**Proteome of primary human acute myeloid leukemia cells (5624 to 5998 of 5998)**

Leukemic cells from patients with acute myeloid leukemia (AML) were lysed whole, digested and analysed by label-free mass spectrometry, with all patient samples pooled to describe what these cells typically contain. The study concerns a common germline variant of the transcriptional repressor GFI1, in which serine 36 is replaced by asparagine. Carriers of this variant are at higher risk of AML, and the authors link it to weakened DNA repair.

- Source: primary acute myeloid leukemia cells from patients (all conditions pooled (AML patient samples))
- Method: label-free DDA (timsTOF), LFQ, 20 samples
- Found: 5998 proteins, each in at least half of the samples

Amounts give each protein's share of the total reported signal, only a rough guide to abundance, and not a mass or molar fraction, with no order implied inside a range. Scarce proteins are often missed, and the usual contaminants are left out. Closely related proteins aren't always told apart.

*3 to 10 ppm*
Protein Abitram (ABITRAM); Activator of basal transcription 1 (ABT1); N-acyl-aromatic-L-amino acid amidohydrolase (carboxylate-forming) (ACY3); Uncharacterized aarF domain-containing protein kinase 5 (ADCK5); Adhesion G protein-coupled receptor E1 (ADGRE1); Acireductone dioxygenase (ADI1); Protein argonaute-3 (AGO3); Transcription factor Gibbin (AHDC1); Aryl hydrocarbon receptor (AHR); A-kinase anchor protein 11 (AKAP11); Microtubule organization protein AKNA (AKNA); Alkaline phosphatase, tissue-nonspecific isozyme (ALPL); Anaphase-promoting complex subunit 13 (ANAPC13); AP-5 complex subunit mu-1 (AP5M1); Arylsulfatase K (ARSK); Activating signal cointegrator 1 complex subunit 1 (ASCC1); ATPase family AAA domain-containing protein 3B (ATAD3B); N-acetyllactosaminide beta-1,3-N-acetylglucosaminyltransferase 2 (B3GNT2); Beta-1,4-galactosyltransferase 7 (B4GALT7); Branched-chain-amino-acid aminotransferase, cytosolic (BCAT1); B-cell lymphoma/leukemia 10 (BCL10); Complement C1r subcomponent (C1R); Phospholipid transfer protein C2CD2L (C2CD2L); Guanine nucleotide exchange factor C9orf72 (C9orf72); Caspase recruitment domain-containing protein 6 (CARD6); Carnosine N-methyltransferase (CARNMT1); Caveolin-1 (CAV1); Chromobox protein homolog 2 (CBX2).
E3 SUMO-protein ligase CBX4 (CBX4); Coiled-coil domain-containing protein 69 (CCDC69); Translation initiation factor eIF2 assembly protein (CDC123); Cyclin-dependent kinase 4 inhibitor C (CDKN2C); Cell surface hyaluronidase CEMIP2 (CEMIP2); Centromere protein P (CENPP); Centromere protein T (CENPT); Centrosomal protein of 55 kDa (CEP55); Chromodomain-helicase-DNA-binding protein 6 (CHD6); Carbohydrate sulfotransferase 11 (CHST11); Chloride intracellular channel protein 2 (CLIC2); Battenin (CLN3); C-Maf-inducing protein (CMIP); Collagen alpha-2(VI) chain (COL6A2); E3 ubiquitin-protein ligase COP1 (COP1); Beta-catenin-interacting protein 1 (CTNNBIP1); Src substrate cortactin (CTTN); CWF19-like protein 2 (CWF19L2); Cytochrome P450 4F3 (CYP4F3/CYP4F2); DCN1-like protein 5 (DCUN1D5); Probable ATP-dependent RNA helicase DDX49 (DDX49); Microprocessor complex subunit DGCR8 (DGCR8); Dehydrogenase/reductase SDR family member 13 (DHRS13); DNA damage-regulated autophagy modulator protein 2 (DRAM2); Dual specificity protein phosphatase 12 (DUSP12); Epidermal growth factor-like protein 7 (EGFL7); Probable RNA-binding protein EIF1AD (EIF1AD); Enhancer of polycomb homolog 2 (EPC2).
DNA excision repair protein ERCC-6 (ERCC6); Endothelial cell-selective adhesion molecule (ESAM); Proteinase-activated receptor 1 (F2R); Protein FAM118B (FAM118B); L-fucose kinase (FCSK); Four and a half LIM domains protein 2 (FHL2); Folate receptor beta (FOLR2); GDP-fucose protein O-fucosyltransferase 4 (FUT11); Tyrosine-protein kinase Fyn (FYN); Polypeptide N-acetylgalactosaminyltransferase 4 (GALNT4); Guanidinoacetate N-methyltransferase (GAMT); GRIP and coiled-coil domain-containing protein 1 (GCC1); Glioma pathogenesis-related protein 1 (GLIPR1); Glomulin (GLMN); Gephyrin (GPHN); Glutathione S-transferase Mu 3 (GSTM3); Glucoside xylosyltransferase 1 (GXYLT1); HAUS augmin-like complex subunit 1 (HAUS1); HAUS augmin-like complex subunit 2 (HAUS2); Polyamine deacetylase HDAC10 (HDAC10); Histone deacetylase 4 (HDAC4); Probable E3 ubiquitin-protein ligase HERC1 (HERC1); HLA class I histocompatibility antigen, alpha chain F (HLA-F); Abasic site processing protein HMCES (HMCES); Hematopoietic SH2 domain-containing protein (HSH2D); Checkpoint protein HUS1 (HUS1); Hyaluronidase-3 (HYAL3); Hyccin (HYCC1).
Interferon-induced protein with tetratricopeptide repeats 3 (IFIT3); Interferon gamma receptor 1 (IFNGR1); Intraflagellar transport protein 80 homolog (IFT80/TRIM59); Immunoglobulin heavy constant delta (IGHD); Immunoglobulin superfamily member 6 (IGSF6); Inhibitor of nuclear factor kappa-B kinase subunit epsilon (IKBKE); Interleukin-10 receptor subunit beta (IL10RB); Inositol polyphosphate-4-phosphatase type I A (INPP4A); Inositol hexakisphosphate kinase 1 (IP6K1); IQ motif and SEC7 domain-containing protein 1 (IQSEC1); Interleukin-1 receptor-associated kinase 1 (IRAK1); Integrin alpha-2 (ITGA2); Integrin alpha-9 (ITGA9); Lysine-specific histone demethylase 2 (KDM1B); Protein KHNYN (KHNYN); DNA/RNA-binding protein KIN17 (KIN); Kelch-like protein 22 (KLHL22); Kinetochore-associated protein 1 (KNTC1); Kynureninase (KYNU); Lipopolysaccharide-binding protein (LBP); Tyrosine-protein kinase Lck (LCK); Legumain (LGMN); Leukocyte immunoglobulin-like receptor subfamily A member 2 (LILRA2); Lon protease homolog 2, peroxisomal (LONP2); Leucine-rich alpha-2-glycoprotein (LRG1); LYR motif-containing protein 1 (LYRM1); Macoilin (MACO1); Amine oxidase [flavin-containing] A (MAOA).
Microtubule-associated protein 1A (MAP1A); Mitogen-activated protein kinase kinase kinase 20 (MAP3K20); Mitogen-activated protein kinase kinase kinase 3 (MAP3K3); Mitogen-activated protein kinase kinase kinase 8 (MAP3K8); Mitogen-activated protein kinase kinase kinase kinase 4 (MAP4K4); Mitogen-activated protein kinase kinase kinase kinase 5 (MAP4K5); MAP3K12-binding inhibitory protein 1 (MBIP); Myelin basic protein (MBP); Mucolipin-1 (MCOLN1); NADP-dependent malic enzyme, mitochondrial (ME3); Mediator of RNA polymerase II transcription subunit 19 (MED19); Ubiquitin carboxyl-terminal hydrolase MINDY-1 (MINDY1); MOB kinase activator 3C (MOB3C); Mortality factor 4-like protein 2 (MORF4L2); E3 ubiquitin-protein ligase MSL2 (MSL2); Methionine synthase (MTR); Myosin regulatory light polypeptide 9 (MYL9); Nck-associated protein 1 (NCKAP1); Bifunctional heparan sulfate N-deacetylase/N-sulfotransferase 1 (NDST1); Bifunctional heparan sulfate N-deacetylase/N-sulfotransferase 2 (NDST2); Nectin-2 (NECTIN2); NFAT activation molecule 1 (NFAM1); Non-homologous end-joining factor 1 (NHEJ1); Na(+)/H(+) exchange regulatory cofactor NHE-RF2 (NHERF2); NHS-like protein 2 (NHSL2); NACHT, LRR and PYD domains-containing protein 1 (NLRP1); Nucleoside diphosphate kinase, mitochondrial (NME4); Neurogenic locus notch homolog protein 2 (NOTCH2).
Nuclear receptor 2C2-associated protein (NR2C2AP); Nucleoside diphosphate-linked moiety X motif 6 (NUDT6); Centriole and centriolar satellite protein OFD1 (OFD1); Prolyl 3-hydroxylase OGFOD1 (OGFOD1); Optineurin (OPTN); Osteoclast-associated immunoglobulin-like receptor (OSCAR); Pyruvate carboxylase, mitochondrial (PC); cGMP-inhibited 3',5'-cyclic phosphodiesterase 3B (PDE3B); Retinal rod rhodopsin-sensitive cGMP 3',5'-cyclic phosphodiesterase subunit delta (PDE6D); Peroxisomal ATPase PEX1 (PEX1); Peroxisome assembly protein 12 (PEX12); Phosphatase and actin regulator 2 (PHACTR2); PHD finger protein 11 (PHF11); PHD finger protein 12 (PHF12); Pleckstrin homology domain-containing family O member 1 (PLEKHO1); Patatin-like phospholipase domain-containing protein 2 (PNPLA2); DNA polymerase epsilon subunit 4 (POLE4); DNA-directed RNA polymerase III subunit RPC2 (POLR3B); Protein O-mannose kinase (POMK); Phosphopantothenoylcysteine decarboxylase (PPCDC); Peroxiredoxin-like 2A (PRXL2A); Pyrin and HIN domain-containing protein 1 (PYHIN1); Ras-related protein Rab-38 (RAB38); Rac GTPase-activating protein 1 (RACGAP1); Cell cycle checkpoint protein RAD17 (RAD17); E3 ubiquitin-protein ligase RAD18 (RAD18); RNA-binding protein 45 (RBM45); RalBP1-associated Eps domain-containing protein 2 (REPS2).
Guanine nucleotide exchange factor subunit RIC1 (RIC1); Ras and Rab interactor-like protein (RINL); Large ribosomal subunit protein P1 (RPLP1); Radical S-adenosyl methionine domain-containing protein 1, mitochondrial (RSAD1); Regulator of telomere elongation helicase 1 (RTEL1); Serum amyloid A-1 protein (SAA1); Sedoheptulokinase (SHPK); E3 ubiquitin-protein ligase SHPRH (SHPRH); Nucleotide exchange factor SIL1 (SIL1); SIN3-HDAC complex-associated factor (SINHCAF); SKA complex subunit 1 (SKA1); Solute carrier family 15 member 3 (SLC15A3); Solute carrier family 25 member 44 (SLC25A44); Solute carrier family 66 member 3 (SLC66A3); Mitochondrial sodium/calcium exchanger protein (SLC8B1); Guanine nucleotide exchange protein SMCR8 (SMCR8); Small integral membrane protein 8 (SMIM8); Transcription factor Sp2 (SP2); Sperm-associated antigen 5 (SPAG5); Starch-binding domain-containing protein 1 (STBD1); Steryl-sulfatase (STS); Sulfotransferase 1B1 (SULT1B1); Synaptotagmin-like protein 4 (SYTL4); TGF-beta-activated kinase 1 and MAP3K7-binding protein 3 (TAB3); TLR adapter interacting with SLC15A4 on the lysosome (TASL); TBC1 domain family member 2A (TBC1D2); TATA box-binding protein-like 1 (TBPL1); Transcription elongation factor A protein-like 4 (TCEAL4).
Tyrosine-protein kinase Tec (TEC); Transferrin receptor protein 2 (TFR2); Tigger transposable element-derived protein 2 (TIGD2); Protein timeless homolog (TIMELESS); Thymidine kinase, cytosolic (TK1); Transmembrane protein 164 (TMEM164); Membralin (TMEM259); Tenascin (TNC); Tubulin polymerization-promoting protein family member 3 (TPPP3); Hamartin (TSC1); TSC22 domain family protein 2 (TSC22D2); Tetratricopeptide repeat protein 39C (TTC39C); Tetratricopeptide repeat protein 4 (TTC4); TELO2-interacting protein 1 homolog (TTI1); Gamma-tubulin complex component 6 (TUBGCP6); UDP-N-acetylhexosamine pyrophosphorylase-like protein 1 (UAP1L1); Ubiquitin-associated protein 1 (UBAP1); Ubiquitin-like protein 7 (UBL7); Ubiquitin-conjugating enzyme E2 variant 3 (UEVLD); Ubiquitin carboxyl-terminal hydrolase 22 (USP22/USP27X); U3 small nucleolar RNA-associated protein 25 homolog (UTP25); WD repeat-containing protein 13 (WDR13); Bifunctional 3'-5' exonuclease/ATP-dependent helicase WRN (WRN); YEATS domain-containing protein 2 (YEATS2); Protein YIF1A (YIF1A); Probable splicing factor YJU2B (YJU2B); Zinc finger and BTB domain-containing protein 21 (ZBTB21); Protein archease (ZBTB8OS).
Zinc finger CCHC domain-containing protein 3 (ZCCHC3); AN1-type zinc finger protein 6 (ZFAND6); mRNA decay activator protein ZFP36L2 (ZFP36L2); Zinc finger protein 62 homolog (ZFP62); Zinc finger protein 64 (ZFP64); Zinc finger protein 121 (ZNF121); Zinc finger protein 691 (ZNF691); U2 small nuclear ribonucleoprotein auxiliary factor 35 kDa subunit-related protein 2 (ZRSR2/ZRSR2P1); Protein zyg-11 homolog B (ZYG11B).

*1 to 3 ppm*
Ankyrin repeat- and BTB/POZ domain-containing protein 3 (ABTB3); DCC-interacting protein 13-beta (APPL2); Rho GTPase-activating protein 35 (ARHGAP35); Arf-GAP with SH3 domain, ANK repeat and PH domain-containing protein 2 (ASAP2); Copper-transporting ATPase 1 (ATP7A); Bcl2-associated agonist of cell death (BAD); Ubiquitin carboxyl-terminal hydrolase BAP1 (BAP1); BEN domain-containing protein 3 (BEND3); Uncharacterized protein C1orf50 (C1orf50); Complement C1s subcomponent (C1S); F-actin-uncapping protein LRRC16A (CARMIL1); Cyclin-D1-binding protein 1 (CCNDBP1); T-cell surface glycoprotein CD5 (CD5).
T-cell surface protein tactile (CD96); Cell division cycle-associated protein 2 (CDCA2); Centrosomal protein 20 (CEP20); Complement factor H-related protein 2 (CFHR2/CFHR1); Chitinase-3-like protein 1 (CHI3L1); Creatine kinase B-type (CKB); CKLF-like MARVEL transmembrane domain-containing protein 5 (CMTM5); Collagen alpha-1(IV) chain (COL4A1/COL4A5); Very large A-kinase anchor protein (CRYBG3); Cancer/testis antigen family 45 member A2 (CT45A2/CT45A9/CT45A8/…); Pre-mRNA-splicing factor CWC25 homolog (CWC25); Triacylglycerol hydrolase DDHD2 (DDHD2); GATOR1 complex protein DEPDC5 (DEPDC5).
Dipeptidase 2 (DPEP2); ETS-related transcription factor Elf-4 (ELF4); ETS domain-containing transcription factor ERF (ERF); N-acetyltransferase ESCO1 (ESCO1); Exocyst complex component 6B (EXOC6B); Soluble lamin-associated protein of 75 kDa (FAM169A); Fructosamine-3-kinase (FN3K); Gem-associated protein 8 (GEMIN8); Platelet glycoprotein V (GP5); GRB2-related adapter protein 2 (GRAP2); GTP-binding protein 2 (GTPBP2); Granzyme M (GZMM); Hemoglobin subunit mu (HBM).
Headcase protein homolog (HECA); Homeobox protein Hox-B8 (HOXB8/HOXC8); Antiviral innate immune response effector IFIT1 (IFIT1); Inositol polyphosphate-5-phosphatase A (INPP5A); Insulin receptor substrate 2 (IRS2); Inter-alpha-trypsin inhibitor heavy chain H4 (ITIH4); KN motif and ankyrin repeat domain-containing protein 1 (KANK1); KN motif and ankyrin repeat domain-containing protein 2 (KANK2); BTB/POZ domain-containing protein KCTD5 (KCTD5); Kelch-like protein 11 (KLHL11); Trans-3-hydroxy-L-proline dehydratase (L3HYPDH); Galectin-related protein (LGALSL); Leukocyte immunoglobulin-like receptor subfamily B member 4 (LILRB4).
LIM domain kinase 1 (LIMK1); Protein LTV1 homolog (LTV1); Transcription factor MafK (MAFK); NADP-dependent malic enzyme (ME1); Mesoderm-specific transcript homolog protein (MEST); Max-like protein X (MLX); MLX-interacting protein (MLXIP); MPN domain-containing protein (MPND); Unconventional myosin-Vc (MYO5C); N-alpha-acetyltransferase 35, NatC auxiliary subunit (NAA35); NCK-interacting protein with SH3 domain (NCKIPSD); Transcriptional repressor NF-X1 (NFX1); Nidogen-1 (NID1).
Ribosome biogenesis protein NOP53 (NOP53); 2'-5'-oligoadenylate synthase 1 (OAS1); Olfactomedin-4 (OLFM4); Oxidized low-density lipoprotein receptor 1 (OLR1); Oxysterol-binding protein-related protein 7 (OSBPL7); PHD finger protein 20 (PHF20); Phosphatidylinositol N-acetylglucosaminyltransferase subunit Q (PIGQ); Phosphatidylinositol 4-phosphate 5-kinase type-1 gamma (PIP5K1C); Pyruvate kinase PKLR (PKLR); PMS1 protein homolog 1 (PMS1); Centrosomal protein POC5 (POC5); Protein phosphatase 1H (PPM1H); Pre-mRNA-splicing factor 18 (PRPF18).
Prostamide/prostaglandin F synthase (PRXL2B); Protein tyrosine phosphatase type IVA 2 (PTP4A2/PTP4A1); PWWP domain-containing protein 2A (PWWP2A); PWWP domain-containing DNA repair factor 3A (PWWP3A); Helicase ARIP4 (RAD54L2); Rap guanine nucleotide exchange factor 2 (RAPGEF2); Ras GTPase-activating protein 3 (RASA3); Putative ribosome-binding factor A, mitochondrial (RBFA); RNA-binding protein 47 (RBM47); RAB11-binding protein RELCH (RELCH); Regulator of G-protein signaling 3 (RGS3); Rho family-interacting cell polarization regulator 1 (RIPOR1); E3 ubiquitin-protein ligase RNFT1 (RNFT1).
Pseudouridylate synthase RPUSD4, mitochondrial (RPUSD4); RNA polymerase I-specific transcription initiation factor RRN3 (RRN3/RRN3P2); Secernin-3 (SCRN3); Serologically defined colon cancer antigen 8 (SDCCAG8); Methanethiol oxidase (SELENBP1); Thyroxine-binding globulin (SERPINA7); Mitochondrial coenzyme A transporter SLC25A42 (SLC25A42); Long-chain fatty acid transport protein 6 (SLC27A6); Snurportin-1 (SNUPN); SPARC (SPARC); Serine/threonine-protein kinase 32C (STK32C); Sushi domain-containing protein 1 (SUSD1); TGF-beta-activated kinase 1 and MAP3K7-binding protein 2 (TAB2).
Protein TASOR 2 (TASOR2); Transcription elongation factor A protein-like 1 (TCEAL1); Tectonin beta-propeller repeat-containing protein 1 (TECPR1); 182 kDa tankyrase-1-binding protein (TNKS1BP1); Trinucleotide repeat-containing gene 6B protein (TNRC6B); Trafficking kinesin-binding protein 2 (TRAK2); TPR and ankyrin repeat-containing protein 1 (TRANK1); Cdc42-interacting protein 4 (TRIP10); Tetraspanin-9 (TSPAN9); Tubulin alpha-8 chain (TUBA8); Ubiquitin carboxyl-terminal hydrolase 28 (USP28); WD repeat, SAM and U-box domain-containing protein 1 (WDSUB1); Zinc finger CCCH domain-containing protein 7B (ZC3H7B).
Zinc finger CCHC-type and RNA-binding motif-containing protein 1 (ZCRB1); AN1-type zinc finger protein 2B (ZFAND2B); Zinc finger protein 385A (ZNF385A); Zinc finger protein 646 (ZNF646); Zinc finger and SCAN domain-containing protein 26 (ZSCAN26).

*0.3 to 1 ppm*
CX3C chemokine receptor 1 (CX3CR1); Sterol 26-hydroxylase, mitochondrial (CYP27A1); Death-associated protein kinase 1 (DAPK1); Ethanolamine kinase 1 (ETNK1); Guanylate cyclase soluble subunit beta-1 (GUCY1B1); Inositol polyphosphate 4-phosphatase type II (INPP4B); Unconventional myosin-VI (MYO6); Nexilin (NEXN); Pannexin-1 (PANX1); Exopolyphosphatase PRUNE1 (PRUNE1); Heparin cofactor 2 (SERPIND1); Spermatogenesis-associated protein 13 (SPATA13); Transforming growth factor beta-1-induced transcript 1 protein (TGFB1I1); Tight junction protein 2 (TJP2); Tetraspanin-33 (TSPAN33).

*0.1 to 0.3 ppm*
Carboxypeptidase M (CPM); 2'-5'-oligoadenylate synthase-like protein (OASL); Toll-like receptor 4 (TLR4).

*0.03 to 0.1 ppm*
Chitotriosidase-1 (CHIT1); cGMP-specific 3',5'-cyclic phosphodiesterase (PDE5A).